Title: btuE (Thioredoxin/glutathione peroxidase BtuE), Escherichia coli [P06610]

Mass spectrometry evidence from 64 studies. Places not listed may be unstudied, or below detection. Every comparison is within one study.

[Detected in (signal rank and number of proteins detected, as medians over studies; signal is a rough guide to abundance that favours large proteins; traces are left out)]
  biofilm: #180 of 2100 (2 studies, 160 to 200)
  cultured cells (Escherichia coli with Escherichia phage hildybeyeler): #510 of 2400 (1 study)
  adhered cells: #400 of 1000 (1 study)
  cultured cells (Escherichia coli with Piromyces finnis): #580 of 1600 (1 study)
  cultured cells: #710 of 1900 (52 studies, middle half 480 to 940)
  cultured cells (Escherichia coli with Escherichia virus T7): #1800 of 2700 (1 study)

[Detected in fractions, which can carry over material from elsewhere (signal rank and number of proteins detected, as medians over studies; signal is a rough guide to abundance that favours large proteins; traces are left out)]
  cultured cells, insoluble fraction: #290 of 2200 (1 study)
  culture medium (Escherichia phage lambda with Escherichia coli): #410 of 1500 (1 study)
  cultured cells, soluble fraction: #570 of 2100 (1 study)

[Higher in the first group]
  Escherichia coli K-12 MG1655 cultures in minimal medium | 0.95 mM glyphosate from start (chronic) vs vehicle control | 1.9-fold (n=3)
  Escherichia coli K-12 MG1655 cultures in minimal medium | 0.95 mM glyphosate added at 4 h (acute) vs vehicle control | 1.7-fold (n=3)
  Escherichia coli cells grown in M9 minimal medium | strain LY177 vs strain BW25113, both in glucose | 1.5-fold (n=3)
  human SNU-C5 colorectal cancer cells | EPEC-1 TirAA infection (2 h) vs uninfected | 33-fold (n=2)

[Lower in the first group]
  biofilms of Escherichia coli variant TMN_2 derived from strain Ec1655 vs biofilms of Escherichia coli strain Ec1655 | TMN-selected variant TMN_2 vs parental strain, both water controls | 1.8-fold (n=4)
  Escherichia coli MG1655 cells grown in LB | dnaKJ deletion vs wild type | 1.7-fold (n=2)
  Escherichia coli MG1655 cells grown in LB | dnaKJ and lon deletion vs wild type | 1.8-fold (n=2)
  Escherichia coli K-12 cells growing in LB | 90 min outgrowth vs stationary phase (0 min) | 1.6-fold (n=2)
  Escherichia coli K-12 MG1655 cells grown in Gutnick minimal medium and nitrogen-starved for 24 h | hfq deletion vs wild type | 2-fold (n=3)
  Escherichia coli K-12 MG1655 cultures | 5x rnpA49 amplification vs rnpA49 parent, both at 40 C | 1.5-fold (n=2)
  engineered formatotrophic Escherichia coli K4 strains carrying the mevalonate pathway plasmid | evolved K4Me1 vs K4e parental strain, during mevalonate production | 2-fold (n=4)
  engineered formatotrophic Escherichia coli K4 strains carrying the mevalonate pathway plasmid | evolved K4Me2 vs K4e parental strain, during mevalonate production | 3-fold (n=4)
  engineered formatotrophic Escherichia coli K4 strains | evolved K4Me1 vs K4e parental strain | 1.6-fold (n=3)
  engineered formatotrophic Escherichia coli K4 strains | evolved K4Me2 vs K4e parental strain | 1.7-fold (n=3)
  Escherichia coli BW25113 cells grown in M9 minimal medium | glucose plus casamino acids vs glucose only, wild type | 1.7-fold (n=3)
  Escherichia coli BW25113 cells grown in M9 minimal medium | glucose plus casamino acids vs glucose only, argR deletion | 1.6-fold (n=3)
  Escherichia coli cells grown in M9 minimal medium | glucose plus casamino acids vs glucose only, strain LY177 | 2.3-fold (n=3)
  engineered E. coli strain MX203 cultures | 0.5 mM IPTG vs no IPTG, phaB plasmid | 1.8-fold (n=3)

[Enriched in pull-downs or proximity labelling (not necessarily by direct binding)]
  probe-labelled Escherichia coli K-12 cells, avidin pull-down | probe A-PM-P2 50 µM vs DMSO | 2.1-fold (n=4)

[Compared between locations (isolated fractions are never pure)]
  Escherichia coli K-12 MG1655 cells grown in LB to early stationary phase | Tris/Triton X-100-soluble fraction vs Tris-soluble fraction | quantified only in Tris-soluble (n=3)